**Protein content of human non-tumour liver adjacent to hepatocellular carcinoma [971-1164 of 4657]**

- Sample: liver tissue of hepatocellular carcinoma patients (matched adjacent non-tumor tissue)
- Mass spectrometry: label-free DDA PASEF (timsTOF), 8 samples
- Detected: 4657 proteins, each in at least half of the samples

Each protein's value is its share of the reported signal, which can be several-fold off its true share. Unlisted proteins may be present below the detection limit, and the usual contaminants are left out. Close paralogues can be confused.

- RPS13 (Small ribosomal subunit protein uS15) [P62277]: 0.013%
- DAD1 (Dolichyl-diphosphooligosaccharide--protein glycosyltransferase subunit DAD1) [P61803]: 0.013%
- KARS1 (Lysine--tRNA ligase) [Q15046]: 0.013%
- SNX1 (Sorting nexin-1) [Q13596]: 0.013%
- PREP (Prolyl endopeptidase) [P48147]: 0.013%
- SF3B3 (Splicing factor 3B subunit 3) [Q15393]: 0.013%
- PSMC1 (26S proteasome regulatory subunit 4) [P62191]: 0.013%
- HACL1 (2-hydroxyacyl-CoA lyase 1) [Q9UJ83]: 0.013%
- YWHAH (14-3-3 protein eta) [Q04917]: 0.013%
- AHSG (Alpha-2-HS-glycoprotein) [P02765]: 0.013%
- MATR3 (Matrin-3) [P43243]: 0.013%
- OSBP (Oxysterol-binding protein 1) [P22059]: 0.013%
- RPS25 (Small ribosomal subunit protein eS25) [P62851]: 0.013%
- PRKAR1A (cAMP-dependent protein kinase type I-alpha regulatory subunit) [P10644]: 0.013%
- CARHSP1 (Calcium-regulated heat-stable protein 1) [Q9Y2V2]: 0.013%
- ATL3 (Atlastin-3) [Q6DD88]: 0.013%
- SDHC (Succinate dehydrogenase cytochrome b560 subunit, mitochondrial) [Q99643]: 0.013%
- GNB2 (Guanine nucleotide-binding protein G(I)/G(S)/G(T) subunit beta-2) [P62879]: 0.013%
- CYB5B (Cytochrome b5 type B) [O43169]: 0.013%
- SURF4 (Surfeit locus protein 4) [O15260]: 0.013%
- XYLB (Xylulose kinase) [O75191]: 0.013%
- SSB (Lupus La protein) [P05455]: 0.013%
- SEPTIN9 (Septin-9) [Q9UHD8]: 0.013%
- B2M (Beta-2-microglobulin) [P61769]: 0.013%
- RPL8 (Large ribosomal subunit protein uL2) [P62917]: 0.013%
- DPYD (Dihydropyrimidine dehydrogenase [NADP(+)]) [Q12882]: 0.013%
- ILK (Scaffold protein ILK) [Q13418]: 0.013%
- ABCA6 (ATP-binding cassette sub-family A member 6) [Q8N139]: 0.013%
- ATP6V1A (V-type proton ATPase catalytic subunit A) [P38606]: 0.013%
- CPNE3 (Copine-3) [O75131]: 0.013%
- LGALS3BP (Galectin-3-binding protein) [Q08380]: 0.013%
- DBNL (Drebrin-like protein) [Q9UJU6]: 0.013%
- TIMM13 (Mitochondrial import inner membrane translocase subunit Tim13) [Q9Y5L4]: 0.013%
- CFL2 (Cofilin-2) [Q9Y281]: 0.013%
- ACAD9 (Complex I assembly factor ACAD9, mitochondrial) [Q9H845]: 0.013%
- PITRM1 (Presequence protease, mitochondrial) [Q5JRX3]: 0.013%
- RPS11 (Small ribosomal subunit protein uS17) [P62280]: 0.013%
- SLCO1B1 (Solute carrier organic anion transporter family member 1B1) [Q9Y6L6]: 0.013%
- TWF2 (Twinfilin-2) [Q6IBS0]: 0.013%
- AP2B1 (AP-2 complex subunit beta) [P63010]: 0.013%
- AP2M1 (AP-2 complex subunit mu) [Q96CW1]: 0.012%
- RPL10 (Large ribosomal subunit protein uL16) [P27635]: 0.012%
- SNRNP200 (U5 small nuclear ribonucleoprotein 200 kDa helicase) [O75643]: 0.012%
- SEC63 (Translocation protein SEC63 homolog) [Q9UGP8]: 0.012%
- PGM3 (Phosphoacetylglucosamine mutase) [O95394]: 0.012%
- EIF3C (Eukaryotic translation initiation factor 3 subunit C) [Q99613]: 0.012%
- PRPF8 (Pre-mRNA-processing-splicing factor 8) [Q6P2Q9]: 0.012%
- COX6A1 (Cytochrome c oxidase subunit 6A1, mitochondrial) [P12074]: 0.012%
- EIF2S1 (Eukaryotic translation initiation factor 2 subunit 1) [P05198]: 0.012%
- ILF2 (Interleukin enhancer-binding factor 2) [Q12905]: 0.012%
- TMED9 (Transmembrane emp24 domain-containing protein 9) [Q9BVK6]: 0.012%
- EZR (Ezrin) [P15311]: 0.012%
- DPP3 (Dipeptidyl peptidase 3) [Q9NY33]: 0.012%
- SERPINH1 (Serpin H1) [P50454]: 0.012%
- DHRS7 (Dehydrogenase/reductase SDR family member 7) [Q9Y394]: 0.012%
- SERPINB9 (Serpin B9) [P50453]: 0.012%
- TRIM28 (Transcription intermediary factor 1-beta) [Q13263]: 0.012%
- GDI1 (Rab GDP dissociation inhibitor alpha) [P31150]: 0.012%
- MARS1 (Methionine--tRNA ligase, cytoplasmic) [P56192]: 0.012%
- H1-4 (Histone H1.4) [P10412]: 0.012%
- RPL23 (Large ribosomal subunit protein uL14) [P62829]: 0.012%
- DCTN2 (Dynactin subunit 2) [Q13561]: 0.012%
- PSMD3 (26S proteasome non-ATPase regulatory subunit 3) [O43242]: 0.012%
- BCKDHB (2-oxoisovalerate dehydrogenase subunit beta, mitochondrial) [P21953]: 0.012%
- ABCB11 (Bile salt export pump) [O95342]: 0.012%
- HEBP2 (Heme-binding protein 2) [Q9Y5Z4]: 0.012%
- MLXIPL (Carbohydrate-responsive element-binding protein) [Q9NP71]: 0.012%
- DLAT (Dihydrolipoyllysine-residue acetyltransferase component of pyruvate dehydrogenase complex, mitochondrial) [P10515]: 0.012%
- HMGB1 (High mobility group protein B1) [P09429]: 0.012%
- NSDHL (Sterol-4-alpha-carboxylate 3-dehydrogenase, decarboxylating) [Q15738]: 0.012%
- MSRA (Mitochondrial peptide methionine sulfoxide reductase) [Q9UJ68]: 0.012%
- PRKACA (cAMP-dependent protein kinase catalytic subunit alpha) [P17612]: 0.012%
- DPP4 (Dipeptidyl peptidase 4) [P27487]: 0.012%
- PSMB2 (Proteasome subunit beta type-2) [P49721]: 0.012%
- NUDC (Nuclear migration protein nudC) [Q9Y266]: 0.012%
- DHCR24 (Delta(24)-sterol reductase) [Q15392]: 0.012%
- ACSS2 (Acetyl-coenzyme A synthetase, cytoplasmic) [Q9NR19]: 0.012%
- PSMD5 (26S proteasome non-ATPase regulatory subunit 5) [Q16401]: 0.012%
- DAO (D-amino-acid oxidase) [P14920]: 0.012%
- VWA8 (von Willebrand factor A domain-containing protein 8) [A3KMH1]: 0.012%
- TMED2 (Transmembrane emp24 domain-containing protein 2) [Q15363]: 0.012%
- MANF (Mesencephalic astrocyte-derived neurotrophic factor) [P55145]: 0.012%
- PSMD12 (26S proteasome non-ATPase regulatory subunit 12) [O00232]: 0.012%
- XPO1 (Exportin-1) [O14980]: 0.012%
- USP9X (Ubiquitin carboxyl-terminal hydrolase 9X) [Q93008]: 0.012%
- ARPC3 (Actin-related protein 2/3 complex subunit 3) [O15145]: 0.012%
- ITIH1 (Inter-alpha-trypsin inhibitor heavy chain H1) [P19827]: 0.012%
- MACF1 (Microtubule-actin cross-linking factor 1, isoforms 1/2/3/4/5) [Q9UPN3]: 0.012%
- ATP6V1B2 (V-type proton ATPase subunit B, brain isoform) [P21281]: 0.012%
- ARPC1A (Actin-related protein 2/3 complex subunit 1A) [Q92747]: 0.012%
- MIA2 (Melanoma inhibitory activity protein 2) [Q96PC5]: 0.012%
- USP14 (Ubiquitin carboxyl-terminal hydrolase 14) [P54578]: 0.012%
- CALU (Calumenin) [O43852]: 0.012%
- SF3B1 (Splicing factor 3B subunit 1) [O75533]: 0.012%
- OCIAD2 (OCIA domain-containing protein 2) [Q56VL3]: 0.012%
- SPTB (Spectrin beta chain, erythrocytic) [P11277]: 0.012%
- PSMA2 (Proteasome subunit alpha type-2) [P25787]: 0.011%
- DYNLL2 (Dynein light chain 2, cytoplasmic) [Q96FJ2]: 0.011%
- NSF (Vesicle-fusing ATPase) [P46459]: 0.011%
- TIMM8A (Mitochondrial import inner membrane translocase subunit Tim8 A) [O60220]: 0.011%
- HDHD5 (Haloacid dehalogenase-like hydrolase domain-containing 5) [Q9BXW7]: 0.011%
- COX7A2 (Cytochrome c oxidase subunit 7A2, mitochondrial) [P14406]: 0.011%
- DSTN (Destrin) [P60981]: 0.011%
- NDUFA5 (NADH dehydrogenase [ubiquinone] 1 alpha subcomplex subunit 5) [Q16718]: 0.011%
- PCMT1 (Protein-L-isoaspartate(D-aspartate) O-methyltransferase) [P22061]: 0.011%
- HMGCS1 (Hydroxymethylglutaryl-CoA synthase, cytoplasmic) [Q01581]: 0.011%
- SEC61B (Protein transport protein Sec61 subunit beta) [P60468]: 0.011%
- SRSF1 (Serine/arginine-rich splicing factor 1) [Q07955]: 0.011%
- METAP2 (Methionine aminopeptidase 2) [P50579]: 0.011%
- GNPDA1 (Glucosamine-6-phosphate deaminase 1) [P46926]: 0.011%
- LMNB2 (Lamin-B2) [Q03252]: 0.011%
- RPS15A (Small ribosomal subunit protein uS8) [P62244]: 0.011%
- PRXL2A (Peroxiredoxin-like 2A) [Q9BRX8]: 0.011%
- TPT1 (Translationally-controlled tumor protein) [P13693]: 0.011%
- ASPH (Aspartyl/asparaginyl beta-hydroxylase) [Q12797]: 0.011%
- CAVIN1 (Caveolae-associated protein 1) [Q6NZI2]: 0.011%
- CUL2 (Cullin-2) [Q13617]: 0.011%
- AKR1B1 (Aldo-keto reductase family 1 member B1) [P15121]: 0.011%
- GK (Glycerol kinase) [P32189]: 0.011%
- UFL1 (E3 UFM1-protein ligase 1) [O94874]: 0.011%
- RIGI (Antiviral innate immune response receptor RIG-I) [O95786]: 0.011%
- HPGD (15-hydroxyprostaglandin dehydrogenase [NAD(+)]) [P15428]: 0.011%
- PITPNB (Phosphatidylinositol transfer protein beta isoform) [P48739]: 0.011%
- AAAS (Aladin) [Q9NRG9]: 0.011%
- COL18A1 (Collagen alpha-1(XVIII) chain) [P39060]: 0.011%
- HRG (Histidine-rich glycoprotein) [P04196]: 0.011%
- CAPN2 (Calpain-2 catalytic subunit) [P17655]: 0.011%
- HPRT1 (Hypoxanthine-guanine phosphoribosyltransferase) [P00492]: 0.011%
- UPF1 (Regulator of nonsense transcripts 1) [Q92900]: 0.011%
- EIF4A2 (Eukaryotic initiation factor 4A-II) [Q14240]: 0.011%
- C5 (Complement C5) [P01031]: 0.011%
- CD14 (Monocyte differentiation antigen CD14) [P08571]: 0.011%
- ACP1 (Low molecular weight phosphotyrosine protein phosphatase) [P24666]: 0.011%
- UBE2V1 (Ubiquitin-conjugating enzyme E2 variant 1) [Q13404]: 0.011%
- MBL2 (Mannose-binding protein C) [P11226]: 0.011%
- MAPK1 (Mitogen-activated protein kinase 1) [P28482]: 0.011%
- PDZK1 (Na(+)/H(+) exchange regulatory cofactor NHE-RF3) [Q5T2W1]: 0.011%
- STRAP (Serine-threonine kinase receptor-associated protein) [Q9Y3F4]: 0.011%
- GSTM3 (Glutathione S-transferase Mu 3) [P21266]: 0.011%
- TM9SF2 (Transmembrane 9 superfamily member 2) [Q99805]: 0.011%
- GLS2 (Glutaminase liver isoform, mitochondrial) [Q9UI32]: 0.011%
- FIS1 (Mitochondrial fission 1 protein) [Q9Y3D6]: 0.011%
- UBA6 (Ubiquitin-like modifier-activating enzyme 6) [A0AVT1]: 0.011%
- BSG (Basigin) [P35613]: 0.01%
- OPA1 (Dynamin-like GTPase OPA1, mitochondrial) [O60313]: 0.01%
- A1BG (Alpha-1B-glycoprotein) [P04217]: 0.01%
- SH3BGRL3 (SH3 domain-binding glutamic acid-rich-like protein 3) [Q9H299]: 0.01%
- PLIN3 (Perilipin-3) [O60664]: 0.01%
- RMDN2 (Regulator of microtubule dynamics protein 2) [Q96LZ7]: 0.01%
- NDUFA10 (NADH dehydrogenase [ubiquinone] 1 alpha subcomplex subunit 10, mitochondrial) [O95299]: 0.01%
- SUGT1 (Protein SGT1 homolog) [Q9Y2Z0]: 0.01%
- ERH (Enhancer of rudimentary homolog) [P84090]: 0.01%
- ARHGAP1 (Rho GTPase-activating protein 1) [Q07960]: 0.01%
- SACM1L (Phosphatidylinositol-3-phosphatase SAC1) [Q9NTJ5]: 0.01%
- MYH11 (Myosin-11) [P35749]: 0.01%
- RAB18 (Ras-related protein Rab-18) [Q9NP72]: 0.01%
- CHCHD3 (MICOS complex subunit MIC19) [Q9NX63]: 0.01%
- AIMP1 (Aminoacyl tRNA synthase complex-interacting multifunctional protein 1) [Q12904]: 0.01%
- MYDGF (Myeloid-derived growth factor) [Q969H8]: 0.01%
- GSTT1 (Glutathione S-transferase theta-1) [P30711]: 0.01%
- OTUB1 (Ubiquitin thioesterase OTUB1) [Q96FW1]: 0.01%
- CTTN (Src substrate cortactin) [Q14247]: 0.01%
- NDRG1 (Protein NDRG1) [Q92597]: 0.01%
- IARS1 (Isoleucine--tRNA ligase, cytoplasmic) [P41252]: 0.01%
- SNTB1 (Beta-1-syntrophin) [Q13884]: 0.01%
- CD59 (CD59 glycoprotein) [P13987]: 0.01%
- PARP1 (Poly [ADP-ribose] polymerase 1) [P09874]: 0.01%
- GPX2 (Glutathione peroxidase 2) [P18283]: 0.01%
- TTLL12 (Tubulin--tyrosine ligase-like protein 12) [Q14166]: 0.01%
- STIM1 (Stromal interaction molecule 1) [Q13586]: 0.01%
- COQ3 (Ubiquinone biosynthesis O-methyltransferase, mitochondrial) [Q9NZJ6]: 0.01%
- ITIH4 (Inter-alpha-trypsin inhibitor heavy chain H4) [Q14624]: 0.0099%
- FAM120A (Constitutive coactivator of PPAR-gamma-like protein 1) [Q9NZB2]: 0.0099%
- PPP1R7 (Protein phosphatase 1 regulatory subunit 7) [Q15435]: 0.0099%
- NDUFAB1 (Acyl carrier protein, mitochondrial) [O14561]: 0.0099%
- UGT2B17 (UDP-glucuronosyltransferase 2B17) [O75795]: 0.0098%
- EIF3I (Eukaryotic translation initiation factor 3 subunit I) [Q13347]: 0.0098%
- TUBA4A (Tubulin alpha-4A chain) [P68366]: 0.0098%
- LYPLA1 (Acyl-protein thioesterase 1) [O75608]: 0.0098%
- HUWE1 (E3 ubiquitin-protein ligase HUWE1) [Q7Z6Z7]: 0.0098%
- GART (Trifunctional purine biosynthetic protein adenosine-3) [P22102]: 0.0097%
- NUMA1 (Nuclear mitotic apparatus protein 1) [Q14980]: 0.0097%
- RPL22 (Large ribosomal subunit protein eL22) [P35268]: 0.0097%
- TMX1 (Thioredoxin-related transmembrane protein 1) [Q9H3N1]: 0.0097%
- AK1 (Adenylate kinase isoenzyme 1) [P00568]: 0.0097%
- AGMAT (Guanidino acid hydrolase, mitochondrial) [Q9BSE5]: 0.0097%
- CTSA (Lysosomal protective protein) [P10619]: 0.0097%
- NCLN (BOS complex subunit NCLN) [Q969V3]: 0.0097%
- SH3BGRL (Adapter SH3BGRL) [O75368]: 0.0097%
- ASGR2 (Asialoglycoprotein receptor 2) [P07307]: 0.0096%
- LETM1 (Mitochondrial proton/calcium exchanger protein) [O95202]: 0.0096%
- SAMM50 (Sorting and assembly machinery component 50 homolog) [Q9Y512]: 0.0096%
- RPL28 (Large ribosomal subunit protein eL28) [P46779]: 0.0096%
- DHX15 (ATP-dependent RNA helicase DHX15) [O43143]: 0.0096%